Sfmbt – Polycomb protein Sfmbt in Drosophila melanogaster

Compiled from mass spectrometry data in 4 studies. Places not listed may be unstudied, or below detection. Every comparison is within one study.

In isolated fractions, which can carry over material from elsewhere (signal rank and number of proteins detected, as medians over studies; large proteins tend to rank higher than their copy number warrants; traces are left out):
  Kc167 cells, nucleus; no. 760 of 3600 (1 study)
  embryo, nucleus; no. 980 of 3600 (1 study)

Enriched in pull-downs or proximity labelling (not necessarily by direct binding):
  anti-protein A pull-downs from cryo-milled Drosophila melanogaster embryos | NTAP-Ph pull-down vs mock pull-down | 8.7-fold (n=3)
  nuclear extracts of Drosophila S2 cells | hangover-FLAG anti-FLAG IP vs untagged control anti-FLAG IP | 11-fold (n=3)
  nuclear extracts of Drosophila S2 cells | hangover-GFP anti-GFP IP vs untagged control anti-GFP IP | 4.5-fold (n=3)